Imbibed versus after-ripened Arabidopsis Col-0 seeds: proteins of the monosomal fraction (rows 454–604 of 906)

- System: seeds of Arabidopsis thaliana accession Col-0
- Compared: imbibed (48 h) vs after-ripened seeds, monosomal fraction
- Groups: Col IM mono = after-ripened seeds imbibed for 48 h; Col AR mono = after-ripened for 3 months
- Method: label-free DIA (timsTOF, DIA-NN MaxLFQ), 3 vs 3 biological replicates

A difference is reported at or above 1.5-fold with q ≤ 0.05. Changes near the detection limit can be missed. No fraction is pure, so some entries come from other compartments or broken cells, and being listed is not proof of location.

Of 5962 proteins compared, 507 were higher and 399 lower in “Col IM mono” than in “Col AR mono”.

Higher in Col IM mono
Gene	Description	Fold change	Same direction in	q
GLO5/GLO1/GLO2	Glycolate oxidase 3	5.6-fold	3/3	0.02
EMB2247	Valine--tRNA ligase, chloroplastic/mitochondrial 2	5.5-fold	3/3	0.005
PUMP1	Mitochondrial uncoupling protein 1	5.5-fold	3/3	0.01
NOP5-1	Probable nucleolar protein 5-1	5.5-fold	3/3	0.02
KLCR1	Protein KINESIN LIGHT CHAIN-RELATED 1	5.5-fold	2/2	0.02
SVB	At1g56580/F25P12_18	5.5-fold	3/3	0.01
WDR12	Ribosome biogenesis protein WDR12 homolog	5.4-fold	3/3	0.03
At3g57940	RNA cytidine acetyltransferase 2	5.4-fold	3/3	0.008
TUBA6	Tubulin alpha-6 chain	5.4-fold	3/3	0.02
F15G16.210	Eukaryotic aspartyl protease family protein	5.4-fold	3/3	0.01
At1g30240	Proline-, glutamic acid/leucine-rich protein	5.4-fold	3/3	0.008
CJD1	Protein CHLOROPLAST J-LIKE DOMAIN 1, chloroplastic	5.4-fold	2/2	0.02
RH57	DEAD-box ATP-dependent RNA helicase 57	5.4-fold	2/2	0.03
rps5	Small ribosomal subunit protein uS5c	5.4-fold	3/3	0.03
LHCB4.1	Chlorophyll a-b binding protein CP29.1, chloroplastic	5.3-fold	2/2	0.04
CSLD2/CSLD3	Cellulose synthase-like protein D2	5.3-fold	3/3	0.03
ASA1	Anthranilate synthase alpha subunit 1, chloroplastic	5.3-fold	2/2	0.05
ATS1	Glycerol-3-phosphate acyltransferase, chloroplastic	5.3-fold	3/3	0.04
ACX2	Acyl-coenzyme A oxidase 2, peroxisomal	5.3-fold	3/3	0.02
rpoC2	DNA-directed RNA polymerase subunit beta''	5.3-fold	3/3	0.01
PTAC10	Protein PLASTID TRANSCRIPTIONALLY ACTIVE 10	5.3-fold	3/3	0.03
PWP2	Periodic tryptophan protein 2	5.3-fold	3/3	0.01
MUB3.19	Ribosomal protein L18e/L15 superfamily protein	5.3-fold	3/3	0.04
At1g63810	Nucleolar protein	5.3-fold	3/3	0.01
MPT3	Mitochondrial phosphate carrier protein 3, mitochondrial	5.3-fold	3/3	0.02
PTAC17	At1g80480	5.2-fold	3/3	0.02
SCP2	Sterol carrier protein 2	5.2-fold	3/3	0.02
RH10	DEAD-box ATP-dependent RNA helicase 10	5.2-fold	3/3	0.01
APL3	Glucose-1-phosphate adenylyltransferase large subunit 3, chloroplastic	5.2-fold	2/2	0.02
FFC	Signal recognition particle subunit SRP54, chloroplastic	5.1-fold	3/3	0.02
ASP3	Aspartate aminotransferase 3, chloroplastic	5.1-fold	3/3	0.02
DIM1A	Ribosomal RNA small subunit methyltransferase	5.1-fold	3/3	0.01
RFS2	Probable galactinol--sucrose galactosyltransferase 2	5.1-fold	2/2	0.04
RPP3A	Large ribosomal subunit protein P3z	5.1-fold	2/2	0.02
PCK1	Phosphoenolpyruvate carboxykinase (ATP) 1	5.1-fold	3/3	0.03
At2g28360	SIT4 phosphatase-associated family protein	5-fold	2/2	0.04
AAE16	Probable acyl-activating enzyme 16, chloroplastic	5-fold	3/3	0.01
T32M21_200	AT5g04600/T32M21_200	5-fold	3/3	0.02
RPSaB	Small ribosomal subunit protein uS2y	5-fold	2/2	0.03
CAT2	Catalase-2	5-fold	3/3	0.01
At1g29980	Uncharacterized protein T1P2.9	5-fold	3/3	0.02
ATJ16	Chaperone protein dnaJ 16	5-fold	3/3	0.02
FAB1C	Putative 1-phosphatidylinositol-3-phosphate 5-kinase FAB1C	5-fold	3/3	0.04
RPL13AC	Large ribosomal subunit protein uL13x	4.9-fold	3/3	0.008
XTH4	Xyloglucan endotransglucosylase/hydrolase protein 4	4.9-fold	3/3	0.05
At3g21540	Transducin family protein / WD-40 repeat family protein	4.9-fold	3/3	0.009
CGS1	Cystathionine gamma-synthase 1, chloroplastic	4.9-fold	3/3	0.007
At4g28200	At4g28200	4.9-fold	3/3	0.01
GET3C	ATPase GET3C	4.8-fold	2/2	0.02
PSRP2	Small ribosomal subunit protein cS22	4.8-fold	3/3	0.01
At2g24280	Alpha/beta-Hydrolases superfamily protein	4.8-fold	3/3	0.01
GWD1	Alpha-glucan water dikinase 1, chloroplastic	4.8-fold	3/3	0.01
HSP90-5	Heat shock protein 90-5, chloroplastic	4.8-fold	3/3	0.04
At3g59650	Large ribosomal subunit protein mL43	4.8-fold	3/3	0.02
At5g12410	At5g12410	4.8-fold	3/3	0.03
PEX11E	Peroxisomal membrane protein 11E	4.8-fold	3/3	0.04
At5g23535	50S ribosomal protein L24	4.8-fold	3/3	0.01
PTAC2	Pentatricopeptide repeat-containing protein At1g74850, chloroplastic	4.8-fold	3/3	0.03
SCPL29	Serine carboxypeptidase-like 29	4.7-fold	3/3	0.01
FLA2	Fasciclin-like arabinogalactan protein 2	4.7-fold	3/3	0.03
At5g27410	Branched-chain-amino-acid aminotransferase-like protein 2	4.7-fold	2/2	0.02
PTAC5	Protein disulfide isomerase pTAC5, chloroplastic	4.7-fold	3/3	0.02
MCM4	DNA replication licensing factor MCM4	4.7-fold	3/3	0.04
At5g27450	Mevalonate kinase	4.7-fold	2/2	0.04
PICC	Early endosome antigen	4.6-fold	3/3	0.02
UGT71B1	UDP-glycosyltransferase 71B1	4.6-fold	2/2	0.04
UGD2	UDP-glucose 6-dehydrogenase 2	4.6-fold	3/3	0.02
GLO1/GLO2	Glycolate oxidase 1	4.6-fold	3/3	0.02
RPS31	Small ribosomal subunit protein bTHXc	4.6-fold	3/3	0.04
CHLI1	Magnesium-chelatase subunit ChlI-1, chloroplastic	4.6-fold	3/3	0.04
RNR2A	Ribonucleoside-diphosphate reductase small chain A	4.6-fold	3/3	0.01
At5g05200	Uncharacterized aarF domain-containing protein kinase At5g05200, chloroplastic	4.6-fold	2/2	0.02
At5g15980	Small ribosomal subunit protein mS81 (rPPR8)	4.6-fold	3/3	0.008
UGT75D1	UDP-glycosyltransferase 75D1	4.5-fold	3/3	0.03
At5g24490	30S ribosomal protein	4.5-fold	2/2	0.03

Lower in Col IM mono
Gene	Protein	Fold change	Same direction in	q
HCAR	7-hydroxymethyl chlorophyll a reductase, chloroplastic	5.3-fold	2/2	0.01
PIMT2	Protein-L-isoaspartate O-methyltransferase 2	5.2-fold	2/2	0.04
CYP21-4	Peptidyl-prolyl cis-trans isomerase CYP21-4	5.2-fold	3/3	0.03
PSBO2	Oxygen-evolving enhancer protein 1-2, chloroplastic	5.2-fold	2/2	0.03
At3g21600	Senescence/dehydration-associated protein-like protein	5.1-fold	2/2	0.01
At2g32040	Folate-biopterin transporter 1, chloroplastic	5.1-fold	2/2	0.02
ALT3	Acyl-acyl carrier protein thioesterase ATL3, chloroplastic	5.1-fold	2/2	0.04
RBL2	RHOMBOID-like protein 2	5.1-fold	2/2	0.04
TMN6	Transmembrane 9 superfamily member 6	5.1-fold	2/2	0.01
MES4	Methylesterase 4	5-fold	2/2	0.02
MXA21.17	Bifunctional inhibitor/lipid-transfer protein/seed storage 2S albumin superfamily protein	5-fold	3/3	0.04
SCPL17	Serine carboxypeptidase-like 17	5-fold	3/3	0.01
BGLC3	Glycosyl hydrolase family protein	4.9-fold	3/3	0.008
MCTP6	Multiple C2 domain and transmembrane region protein 6	4.9-fold	3/3	0.008
SCPL19	Serine carboxypeptidase-like 19	4.9-fold	3/3	0.01
At1g21680	DPP6 N-terminal domain-like protein	4.8-fold	2/2	0.04
EXPB1	Expansin-B1	4.8-fold	2/2	0.02
HSP26.5	26.5 kDa heat shock protein, mitochondrial	4.8-fold	3/3	0.03
NERD1	FG-GAP repeat-containing protein	4.8-fold	3/3	0.01
AT5G42660.1	AT5g42660/MJB21_3	4.7-fold	2/2	0.03
PME32	Probable pectinesterase/pectinesterase inhibitor 32	4.7-fold	2/2	0.02
HMGB1	High mobility group B protein 1	4.7-fold	3/3	0.02
At1g19540	At1g19540	4.7-fold	2/2	0.03
RS2Z33	Serine/arginine-rich splicing factor RS2Z33	4.7-fold	2/2	0.02
CYP71B10	Cytochrome P450 71B10	4.7-fold	3/3	0.01
P5CSA	Delta-1-pyrroline-5-carboxylate synthase A	4.6-fold	2/2	0.02
AT2G41150.1	Plant/protein	4.6-fold	2/2	0.02
CAR7	Protein C2-DOMAIN ABA-RELATED 7	4.6-fold	2/2	0.03
SSL9	Protein STRICTOSIDINE SYNTHASE-LIKE 9	4.6-fold	3/3	0.01
TPST	Protein-tyrosine sulfotransferase	4.6-fold	2/2	0.03
DEX1	Protein DEFECTIVE IN EXINE FORMATION 1	4.6-fold	3/3	0.03
STL2P	SEC12-like protein 2	4.5-fold	3/3	0.01
UXT3	UDP-xylose transporter 3	4.5-fold	2/2	0.04
MCA1	Protein MID1-COMPLEMENTING ACTIVITY 1	4.5-fold	2/2	0.03
RICE2	Protein RISC-INTERACTING CLEARING 3'-5' EXORIBONUCLEASE 2	4.5-fold	2/2	0.04
At1g72100	Late embryogenesis abundant domain-containing protein / LEA domain-containing protein	4.5-fold	3/3	0.02
At4g34480	Glucan endo-1,3-beta-glucosidase 7	4.5-fold	3/3	0.04
PER13	Peroxidase 13	4.5-fold	2/2	0.02
NAT3	Nucleobase-ascorbate transporter 3	4.5-fold	3/3	0.02
PPD4	PsbP domain-containing protein 4, chloroplastic	4.5-fold	3/3	0.02
ELC	Protein ELC	4.4-fold	2/2	0.03
DGAT1	Diacylglycerol O-acyltransferase 1	4.4-fold	2/2	0.02
CLPB1	Chaperone protein ClpB1	4.4-fold	3/3	0.03
RER1C	Protein RER1C	4.4-fold	2/2	0.04
At4g14600	Bet1-like protein At4g14600	4.4-fold	2/2	0.04
CEQORH	Chloroplast envelope quinone oxidoreductase homolog	4.4-fold	3/3	0.01
At1g52510	Alpha/beta-Hydrolases superfamily protein	4.3-fold	2/2	0.02
MWD9.26	Alpha/beta-Hydrolases superfamily protein	4.3-fold	2/2	0.05
CYP38	Peptidyl-prolyl cis-trans isomerase CYP38, chloroplastic	4.3-fold	2/2	0.02
At2g25770	At2g25770	4.3-fold	3/3	0.01
P4H7	Probable prolyl 4-hydroxylase 7	4.3-fold	2/2	0.02
B3GALT7	Beta-1,3-galactosyltransferase 7	4.3-fold	2/2	0.02
ANN6	Annexin D6	4.3-fold	2/2	0.03
NSP5	Thiohydroximate-O-sulfate sulfur/sulfate-lyase (nitrile-forming) NSP5	4.3-fold	3/3	0.03
AT2G04280.1	At2g04280	4.3-fold	2/2	0.05
FAP3	Fatty-acid-binding protein 3, chloroplastic	4.3-fold	2/2	0.03
APXT	L-ascorbate peroxidase T, chloroplastic	4.2-fold	2/2	0.04
TL29	Thylakoid lumenal 29 kDa protein, chloroplastic	4.2-fold	3/3	0.03
SSL10	Protein STRICTOSIDINE SYNTHASE-LIKE 10	4.2-fold	2/2	0.03
At3g10250	AT3G10250 protein	4.2-fold	2/2	0.03
EDA30	Protein EMBRYO SAC DEVELOPMENT ARREST 30	4.2-fold	2/2	0.04
GAUT11	Hexosyltransferase GAUT11	4.1-fold	2/2	0.02
KAS2	3-oxoacyl-[acyl-carrier-protein] synthase II, chloroplastic	4.1-fold	3/3	0.02
MNC17.12	AT5g59210/mnc17_100	4.1-fold	2/2	0.03
At1g61730	Probable transcription factor At1g61730	4.1-fold	2/2	0.04
CBSDUF6	DUF21 domain-containing protein At4g33700	4.1-fold	2/2	0.03
At5g24970	Protein kinase superfamily protein	4.1-fold	2/2	0.03
At5g22580	Stress-response A/B barrel domain-containing protein At5g22580	4.1-fold	3/3	0.03
LEA29	Late embryogenesis abundant protein 29	4-fold	3/3	0.04
TBL35	Protein trichome birefringence-like 35	4-fold	2/2	0.02
QSOX1	Sulfhydryl oxidase 1	4-fold	2/2	0.04
PILS6	Protein PIN-LIKES 6	3.9-fold	3/3	0.05
At5g18630	Alpha/beta-Hydrolases superfamily protein	3.9-fold	2/2	0.04
At5g42570	Endoplasmic reticulum transmembrane protein	3.9-fold	3/3	0.02
P4H10	Probable prolyl 4-hydroxylase 10	3.9-fold	2/2	0.03
GBPL2	Guanylate-binding family protein	3.9-fold	2/2	0.02